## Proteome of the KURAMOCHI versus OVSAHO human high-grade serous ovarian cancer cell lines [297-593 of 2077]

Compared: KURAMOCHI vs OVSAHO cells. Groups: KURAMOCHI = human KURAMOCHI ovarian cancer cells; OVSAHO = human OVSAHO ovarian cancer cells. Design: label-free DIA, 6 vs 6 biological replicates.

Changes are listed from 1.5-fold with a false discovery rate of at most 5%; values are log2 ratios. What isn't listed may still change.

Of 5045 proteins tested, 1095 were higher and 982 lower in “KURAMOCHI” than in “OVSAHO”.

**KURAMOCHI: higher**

| symbol | log2 fold change | consistent replicates | q |
| --- | --- | --- | --- |
| COG1 | +2.4 | 6/6 | 5e-05 |
| LUC7L | +2.4 | 6/6 | 6e-05 |
| OXR1 | +2.3 | 6/6 | 9e-08 |
| SQLE | +2.3 | 6/6 | 6e-05 |
| SVIL | +2.3 | 6/6 | 3e-09 |
| PDLIM7 | +2.3 | 6/6 | 4e-12 |
| SNCA | +2.3 | 6/6 | 2e-08 |
| PALM2AKAP2 | +2.3 | 6/6 | 1e-06 |
| PEA15 | +2.3 | 6/6 | 5e-10 |
| IFI44 | +2.3 | 6/6 | 0.01 |
| DNAJB4 | +2.3 | 6/6 | 4e-05 |
| EZR | +2.3 | 6/6 | 1e-09 |
| FHL3 | +2.2 | 6/6 | 8e-11 |
| GGCX | +2.2 | 6/6 | 7e-08 |
| NUBPL | +2.2 | 6/6 | 4e-06 |
| ATP2B4 | +2.2 | 6/6 | 2e-10 |
| DTYMK | +2.2 | 6/6 | 5e-11 |
| ARL6IP6 | +2.2 | 6/6 | 5e-05 |
| CORO7 | +2.2 | 6/6 | 4e-08 |
| MYH11 | +2.2 | 6/6 | 4e-06 |
| EYA4 | +2.2 | 6/6 | 0.002 |
| SULT1A1 | +2.2 | 6/6 | 4e-10 |
| TIMP3 | +2.2 | 6/6 | 6e-09 |
| ACADS | +2.2 | 6/6 | 1e-06 |
| COQ8B | +2.1 | 6/6 | 0.002 |
| ASPH | +2.1 | 6/6 | 3e-11 |
| ACADVL | +2.1 | 6/6 | 3e-14 |
| EPHA2 | +2.1 | 6/6 | 4e-09 |
| ASF1A | +2.1 | 6/6 | 7e-07 |
| TMT1B | +2.1 | 6/6 | 1e-05 |
| HMGA2 | +2.1 | 6/6 | 2e-06 |
| MCAM | +2.1 | 6/6 | 0.0001 |
| CLEC3B | +2.1 | 5/5 | 0.05 |
| BCAT1 | +2.1 | 6/6 | 9e-12 |
| ENDOD1 | +2.1 | 6/6 | 1e-07 |
| ALCAM | +2.1 | 6/6 | 8e-06 |
| RB1 | +2.1 | 6/6 | 9e-07 |
| PRKD2 | +2.1 | 6/6 | 6e-08 |
| GLS | +2.0 | 6/6 | 4e-13 |
| CDH6 | +2.0 | 6/6 | 4e-13 |
| STX7 | +2.0 | 6/6 | 1e-12 |
| SUCLA2 | +2.0 | 6/6 | 6e-13 |
| ASRGL1 | +2.0 | 6/6 | 2e-07 |
| COX7A2L | +2.0 | 6/6 | 3e-07 |
| MSLN | +2.0 | 6/6 | 2e-13 |
| KIF1B | +2.0 | 6/6 | 2e-05 |
| PRORP | +2.0 | 6/6 | 0.0003 |
| CAPG | +2.0 | 6/6 | 5e-09 |
| NPTN | +2.0 | 6/6 | 3e-09 |
| STAT1 | +2.0 | 6/6 | 2e-12 |
| ZZEF1 | +2.0 | 6/6 | 2e-05 |
| CNN2 | +2.0 | 6/6 | 5e-11 |
| JPT2 | +2.0 | 6/6 | 2e-08 |
| KPNA3 | +1.9 | 6/6 | 3e-08 |
| KRT18 | +1.9 | 6/6 | 3e-12 |
| HMGCL | +1.9 | 6/6 | 3e-11 |
| COBLL1 | +1.9 | 6/6 | 0.0004 |
| ACTA1 | +1.9 | 6/6 | 4e-07 |
| PBXIP1 | +1.9 | 6/6 | 3e-09 |
| SHKBP1 | +1.9 | 6/6 | 1e-05 |
| AAMDC | +1.9 | 6/6 | 7e-11 |
| S100A4 | +1.9 | 6/6 | 7e-10 |
| DDAH1 | +1.9 | 6/6 | 2e-13 |
| ATP6V1C1 | +1.9 | 6/6 | 9e-07 |
| TMEM245 | +1.9 | 6/6 | 5e-06 |
| GSTM2 | +1.9 | 6/6 | 2e-11 |
| AIF1L | +1.9 | 6/6 | 4e-08 |
| FUCA2 | +1.9 | 6/6 | 6e-07 |
| EPB41L5 | +1.9 | 6/6 | 2e-08 |
| GNB1 | +1.9 | 6/6 | 9e-11 |
| WLS | +1.9 | 6/6 | 8e-11 |
| KIAA1217 | +1.9 | 6/6 | 1e-09 |
| COTL1 | +1.9 | 6/6 | 2e-10 |
| EPN2 | +1.9 | 6/6 | 4e-05 |
| GSTM1/GSTM2/GSTM4 | +1.9 | 6/6 | 9e-07 |
| ZHX2 | +1.9 | 6/6 | 3e-06 |
| POFUT2 | +1.9 | 6/6 | 3e-07 |
| PGM3 | +1.9 | 6/6 | 1e-10 |
| FSTL1 | +1.9 | 6/6 | 0.006 |
| KDELR1 | +1.9 | 6/6 | 0.0007 |
| STRN3 | +1.8 | 6/6 | 4e-08 |
| ARHGAP29 | +1.8 | 6/6 | 2e-08 |
| FBLIM1 | +1.8 | 6/6 | 2e-08 |
| LMCD1 | +1.8 | 6/6 | 7e-05 |
| UBA7 | +1.8 | 6/6 | 2e-05 |
| STK38L | +1.8 | 6/6 | 2e-08 |
| STRN4 | +1.8 | 6/6 | 0.0003 |
| MACF1 | +1.8 | 6/6 | 1e-08 |
| GTF2F2 | +1.8 | 6/6 | 1e-06 |
| TUBB6 | +1.8 | 6/6 | 2e-10 |
| RTKN | +1.8 | 4/4 | 0.007 |
| SLC27A3 | +1.8 | 6/6 | 4e-05 |
| ACLY | +1.8 | 6/6 | 1e-12 |
| NHERF1 | +1.8 | 6/6 | 9e-12 |
| SYNPO | +1.8 | 6/6 | 6e-07 |
| RAB6B | +1.8 | 6/6 | 2e-05 |
| DCDC2 | +1.8 | 6/6 | 2e-05 |
| MYH9 | +1.8 | 6/6 | 1e-08 |
| FHL2 | +1.8 | 6/6 | 2e-07 |
| ITSN2 | +1.8 | 6/6 | 0.003 |
| DAP | +1.8 | 6/6 | 6e-07 |
| PTK2 | +1.8 | 6/6 | 2e-09 |
| ACAT2 | +1.8 | 6/6 | 9e-13 |
| CYRIB | +1.8 | 6/6 | 7e-10 |
| AGL | +1.8 | 6/6 | 1e-11 |
| C1orf198 | +1.8 | 6/6 | 3e-08 |
| GSTM4 | +1.8 | 6/6 | 8e-08 |
| GLUL | +1.8 | 6/6 | 9e-08 |
| VASP | +1.8 | 6/6 | 7e-11 |
| TSC2 | +1.8 | 6/6 | 0.001 |
| ECHDC1 | +1.8 | 6/6 | 3e-08 |
| CEP250 | +1.8 | 6/6 | 0.007 |
| QPRT | +1.7 | 6/6 | 6e-09 |
| MAP2K6 | +1.7 | 6/6 | 0.0001 |
| RIDA | +1.7 | 6/6 | 0.0003 |
| STOM | +1.7 | 6/6 | 5e-08 |
| MPZL1 | +1.7 | 6/6 | 3e-05 |
| PFKL | +1.7 | 6/6 | 1e-12 |
| RABGAP1L | +1.7 | 6/6 | 6e-05 |
| FLNA | +1.7 | 6/6 | 1e-13 |
| FERMT2 | +1.7 | 6/6 | 3e-09 |
| SCFD1 | +1.7 | 6/6 | 5e-08 |
| LSS | +1.7 | 6/6 | 4e-10 |
| HEATR5A | +1.7 | 6/6 | 4e-05 |
| NIBAN1 | +1.7 | 6/6 | 0.008 |
| LNPK | +1.7 | 6/6 | 9e-09 |
| SFXN3 | +1.7 | 6/6 | 7e-10 |
| BCAR1 | +1.7 | 6/6 | 0.0003 |
| NAGLU | +1.7 | 6/6 | 3e-07 |
| GPC4 | +1.7 | 6/6 | 0.0008 |
| ASAP1 | +1.7 | 6/6 | 3e-05 |
| COG6 | +1.7 | 6/6 | 5e-05 |
| IMPA1 | +1.7 | 6/6 | 6e-12 |
| NES | +1.7 | 6/6 | 3e-07 |
| ZNF428 | +1.7 | 6/6 | 4e-05 |
| ITGAV | +1.7 | 6/6 | 2e-10 |
| CLCN7 | +1.7 | 6/6 | 1e-05 |
| GALM | +1.7 | 6/6 | 3e-07 |
| CTSZ | +1.7 | 6/6 | 5e-07 |
| RRM2B | +1.7 | 6/6 | 0.001 |
| SRPRA | +1.7 | 6/6 | 5e-09 |
| ACOX3 | +1.7 | 6/6 | 1e-06 |
| SUMF1 | +1.6 | 6/6 | 0.0003 |
| ZYX | +1.6 | 6/6 | 2e-11 |
| DNAJC16 | +1.6 | 6/6 | 0.0008 |
| AHCYL2 | +1.6 | 6/6 | 0.003 |
| TLN2 | +1.6 | 6/6 | 0.02 |

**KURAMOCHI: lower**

| gene | log2 fold change | consistent replicates | q |
| --- | --- | --- | --- |
| TMEM167A | -2.0 | 6/6 | 2e-08 |
| GLDC | -2.0 | 6/6 | 4e-07 |
| CHID1 | -2.0 | 6/6 | 5e-07 |
| CARM1 | -2.0 | 6/6 | 7e-12 |
| NOP53 | -2.0 | 2/2 | 0.002 |
| PRKAR1B | -2.0 | 6/6 | 0.0001 |
| SPR | -2.0 | 6/6 | 8e-10 |
| VIRMA | -2.0 | 5/5 | 0.005 |
| UBL5 | -1.9 | 6/6 | 2e-06 |
| DHFR | -1.9 | 6/6 | 7e-09 |
| TRIR | -1.9 | 6/6 | 6e-09 |
| COL9A2 | -1.9 | 5/5 | 4e-07 |
| TRMT1 | -1.9 | 6/6 | 0.0003 |
| BLK | -1.9 | 3/3 | 1e-05 |
| MRI1 | -1.9 | 6/6 | 5e-07 |
| PRAF2 | -1.9 | 6/6 | 2e-09 |
| SUGP2 | -1.9 | 6/6 | 7e-05 |
| ZNF22 | -1.9 | 3/3 | 0.0009 |
| SRFBP1 | -1.9 | 4/4 | 0.0007 |
| RRP12 | -1.9 | 6/6 | 2e-09 |
| HLA-C | -1.9 | 5/5 | 1e-05 |
| NID2 | -1.9 | 4/4 | 0.01 |
| DTD1 | -1.8 | 6/6 | 1e-07 |
| ZNF830 | -1.8 | 2/2 | 0.03 |
| LRRC8A | -1.8 | 6/6 | 0.0001 |
| NARS1 | -1.8 | 6/6 | 2e-09 |
| SFXN4 | -1.8 | 4/4 | 7e-06 |
| ZNF622 | -1.8 | 6/6 | 0.0006 |
| HINT1 | -1.8 | 6/6 | 4e-09 |
| NDUFA8 | -1.8 | 6/6 | 3e-08 |
| HMGB3 | -1.8 | 6/6 | 2e-12 |
| YRDC | -1.8 | 5/5 | 7e-06 |
| GRAMD2B | -1.8 | 6/6 | 7e-06 |
| LRCH2 | -1.8 | 3/3 | 0.05 |
| FIBP | -1.8 | 3/3 | 0.0005 |
| DDB2 | -1.8 | 5/5 | 0.05 |
| COMTD1 | -1.8 | 5/5 | 4e-06 |
| CYCS | -1.8 | 6/6 | 1e-08 |
| ALDH7A1 | -1.8 | 6/6 | 9e-13 |
| BMI1 | -1.8 | 2/2 | 0.001 |
| SYNGR2 | -1.8 | 6/6 | 1e-11 |
| PQBP1 | -1.7 | 6/6 | 7e-09 |
| ASPSCR1 | -1.7 | 6/6 | 5e-09 |
| FSD1 | -1.7 | 5/5 | 0.006 |
| SPINT2 | -1.7 | 6/6 | 7e-08 |
| SDC2 | -1.7 | 6/6 | 1e-05 |
| RAB3D | -1.7 | 6/6 | 5e-06 |
| KRI1 | -1.7 | 6/6 | 4e-08 |
| MKI67 | -1.7 | 6/6 | 2e-10 |
| PLPP3 | -1.7 | 6/6 | 2e-11 |
| RRP8 | -1.7 | 6/6 | 1e-07 |
| GDAP2 | -1.7 | 5/5 | 0.0007 |
| TXNL1 | -1.7 | 6/6 | 1e-09 |
| ESYT1 | -1.7 | 6/6 | 4e-13 |
| VARS2 | -1.7 | 4/4 | 2e-05 |
| NABP2 | -1.7 | 6/6 | 0.0002 |
| PCBD1 | -1.7 | 6/6 | 4e-12 |
| LMAN2 | -1.7 | 6/6 | 3e-11 |
| SCD5 | -1.7 | 2/2 | 0.02 |
| RAB8B | -1.7 | 5/5 | 0.0002 |
| DHX29 | -1.7 | 5/5 | 5e-06 |
| IER3IP1 | -1.7 | 6/6 | 1e-09 |
| ATP13A1 | -1.7 | 6/6 | 1e-07 |
| COA4 | -1.7 | 6/6 | 1e-07 |
| TMED9 | -1.7 | 6/6 | 3e-08 |
| UBA1 | -1.6 | 6/6 | 7e-12 |
| FBXO22 | -1.6 | 6/6 | 0.0003 |
| C1orf122 | -1.6 | 6/6 | 0.0002 |
| CXorf38 | -1.6 | 2/2 | 0.006 |
| SLC12A2 | -1.6 | 6/6 | 3e-07 |
| CCDC6 | -1.6 | 6/6 | 7e-10 |
| ERAP1 | -1.6 | 5/5 | 2e-06 |
| LTV1 | -1.6 | 6/6 | 0.001 |
| BCCIP | -1.6 | 6/6 | 4e-06 |
| GRIPAP1 | -1.6 | 5/5 | 4e-06 |
| NADK | -1.6 | 4/4 | 0.002 |
| PFKM | -1.6 | 6/6 | 4e-08 |
| PLP2 | -1.6 | 6/6 | 6e-08 |
| RNF213 | -1.6 | 6/6 | 3e-07 |
| KIF20A | -1.6 | 4/4 | 2e-06 |
| ZMIZ2 | -1.6 | 3/3 | 0.0002 |
| CD2AP | -1.6 | 6/6 | 5e-11 |
| VDAC2 | -1.6 | 6/6 | 6e-14 |
| NOP16 | -1.6 | 5/5 | 2e-05 |
| XRN2 | -1.6 | 6/6 | 6e-11 |
| MINPP1 | -1.6 | 6/6 | 7e-07 |
| KIFBP | -1.6 | 5/5 | 0.005 |
| ERCC5 | -1.6 | 2/2 | 0.03 |
| SHCBP1 | -1.6 | 2/2 | 0.007 |
| PHC3 | -1.6 | 2/2 | 0.002 |
| KRR1 | -1.6 | 6/6 | 1e-08 |
| FTH1 | -1.6 | 5/5 | 2e-07 |
| CHMP6 | -1.6 | 6/6 | 0.0004 |
| GRPEL2 | -1.6 | 2/2 | 0.003 |
| NENF | -1.6 | 6/6 | 2e-06 |
| MUC1 | -1.6 | 6/6 | 5e-09 |
| GCFC2 | -1.6 | 3/3 | 0.006 |
| PPAN | -1.6 | 3/3 | 5e-05 |
| NAF1 | -1.6 | 3/3 | 0.0005 |
| SLC35E1 | -1.6 | 6/6 | 5e-06 |
| DNASE2 | -1.6 | 6/6 | 0.0001 |
| PNPLA6 | -1.6 | 6/6 | 5e-06 |
| ATP5MF | -1.5 | 6/6 | 1e-10 |
| NUCB1 | -1.5 | 6/6 | 7e-09 |
| DDX41 | -1.5 | 5/5 | 0.0002 |
| FBXW9 | -1.5 | 6/6 | 9e-06 |
| DUSP23 | -1.5 | 6/6 | 6e-06 |
| YTHDC2 | -1.5 | 3/3 | 0.0003 |
| SUGP1 | -1.5 | 6/6 | 7e-06 |
| SLC25A19 | -1.5 | 4/4 | 0.001 |
| SQSTM1 | -1.5 | 6/6 | 1e-09 |
| SFSWAP | -1.5 | 6/6 | 0.0003 |
| DNMT1 | -1.5 | 6/6 | 9e-08 |
| MBLAC2 | -1.5 | 3/3 | 0.0002 |
| SUPV3L1 | -1.5 | 6/6 | 2e-09 |
| GHITM | -1.5 | 6/6 | 2e-08 |
| PLCD3 | -1.5 | 6/6 | 2e-07 |
| NCEH1 | -1.5 | 6/6 | 0.0002 |
| TFAM | -1.5 | 6/6 | 4e-10 |
| ENO3 | -1.5 | 6/6 | 0.003 |
| TXNL4A | -1.5 | 5/5 | 0.0004 |
| NKRF | -1.5 | 6/6 | 2e-05 |
| ECT2 | -1.5 | 3/3 | 0.001 |
| FKBP8 | -1.5 | 6/6 | 5e-10 |
| DNAJB12 | -1.5 | 3/3 | 4e-05 |
| NDUFA9 | -1.5 | 6/6 | 3e-08 |
| NDUFS8 | -1.5 | 6/6 | 3e-06 |
| FTSJ3 | -1.5 | 6/6 | 1e-08 |
| C3 | -1.5 | 6/6 | 7e-06 |
| PPP2R1B | -1.5 | 6/6 | 5e-05 |
| DYNLT3 | -1.5 | 5/5 | 0.003 |
| DNPH1 | -1.5 | 6/6 | 3e-08 |
| GOT1 | -1.5 | 6/6 | 8e-13 |
| AKR1C3 | -1.5 | 6/6 | 0.001 |
| AATF | -1.5 | 6/6 | 5e-06 |
| RSBN1 | -1.5 | 6/6 | 0.0001 |
| EP400 | -1.5 | 5/5 | 0.0006 |
| MORF4L2 | -1.5 | 4/4 | 0.0003 |
| REEP5 | -1.5 | 6/6 | 6e-10 |
| TMED7 | -1.5 | 6/6 | 1e-06 |
| NSUN5 | -1.4 | 6/6 | 0.0001 |
| HSD17B4 | -1.4 | 6/6 | 1e-12 |
| COX15 | -1.4 | 6/6 | 0.002 |
| NDUFS7 | -1.4 | 6/6 | 2e-07 |
| TMCO1 | -1.4 | 6/6 | 9e-09 |
| NOLC1 | -1.4 | 6/6 | 2e-08 |

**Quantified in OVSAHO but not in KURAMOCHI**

| symbol | replicates detected |
| --- | --- |
| LPIN3 | 5/6 |
| RIOK2 | 5/6 |
| GPATCH8 | 5/6 |
| RILPL1 | 5/6 |